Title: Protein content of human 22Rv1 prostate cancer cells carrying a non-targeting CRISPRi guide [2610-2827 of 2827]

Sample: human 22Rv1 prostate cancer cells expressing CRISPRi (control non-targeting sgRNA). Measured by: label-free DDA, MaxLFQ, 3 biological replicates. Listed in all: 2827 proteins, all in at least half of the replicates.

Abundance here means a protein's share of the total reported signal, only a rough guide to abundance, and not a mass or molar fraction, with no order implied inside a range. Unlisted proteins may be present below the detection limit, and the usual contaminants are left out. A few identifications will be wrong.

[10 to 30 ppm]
ABHD5
ADAM15
AGFG2
ANXA1
ASF1B
ATRX
ATXN2
BTAF1
CAB39L
CDC20
DHX40
DIPK2A
EGFR
ESRP1
EXOC7
EXOSC8
GALM
GCFC2
GDAP2
GNPDA2
GTF3C4
INTS9
ISCU
ITPR3
KDM3A
LONP2
LYPLAL1
MBD2
MDN1
MED24
MICAL1
MRPL14
MYL6B
NUP160
OGT
OSGEPL1
PEX1
PKN2
PLOD1
PRKCD
Q6ZSR9, Uncharacterized protein FLJ45252
RAB39B
RTCA
SELENOO
SPAG7
SRC
TOMM34
TWF2
UBE4B
UBXN6
WDR54
WIPF2
WRNIP1
XRN1
YBX2
ZNF592

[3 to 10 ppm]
AARS2
ACBD5
ADRM1
AKAP8
ARHGAP29
ARL8A
ARMC8
ATF7
BLOC1S2
BRAT1
C17orf75
C19orf25
CDK5RAP2
CENPC
CHEK2
CHUK
CIB1
CNOT3
COMMD1
COPG2
CPNE4
CPPED1
CTSZ
CUX1
CXADR
DDX20
DHX29
DHX8
DIP2B
DOCK1
EIF1B
EIF2B2
ELOA
EMG1
EPB41
EPN3
ESRP2
ETV6
EXOC5
FAM91A1
FBXO21
FBXO6
FCHO2
FMR1
GAK
GCLM
GSKIP
GTF2H1
HGS
HK2
HMGN4
HPS6
HSD11B2
IGF2R
INTS4
IPO11
IREB2
ITPR2
LEMD2
LMF2
LUC7L
MAN1A2
MAP1S
MAP4K2
MAPK12
MASTL
MED15
MED23
MICOS13
MRPL54
MRPS6
MYO1D
NCAPD3
NF1
NFIC
NKRF
NMD3
NOL3
NOM1
NXF2
OGFR
OSBPL11
PAPSS2
PCLAF
PCYOX1
PHF3
PHF6
PLEKHA6
PNKP
POLE2
POLR2D
PPP2R5C
PPP4R1
PPP4R3A
PRKAR2B
PRP4K
PSME4
QRSL1
RAB3GAP1
RABGAP1
RANBP10
RANBP6
RBM47
RELCH
RNF20
RPAP1
RSF1
SARM1
SIN3B
SLAIN2
SNAP25
STAT3
STX7
SYNE2
TEX10
TFIP11
THOC6
THUMPD3
TOM1
TOMM7
TOR1AIP2
TRIP12
TRPT1
TXLNA
UBE3C
UBR1
VIRMA
VMA22
VWA5B2
WASF3
WTAP
ZMYM3
ZYG11B
ZYX

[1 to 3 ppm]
AASS
ALAD
AUH
CKAP2
CSTF2T
FIBP
IPO8
ITPK1
KIF13B
KIF14
MEN1
NDUFAF1
NIBAN1
OGDHL
OTUD4
PARP14
PDS5B
POLR3C
RIC8A
SCAF4
SDAD1
SLC25A12
SORT1
TMPRSS2
WNK1

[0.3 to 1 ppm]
HERC1
HMGN3
LSM5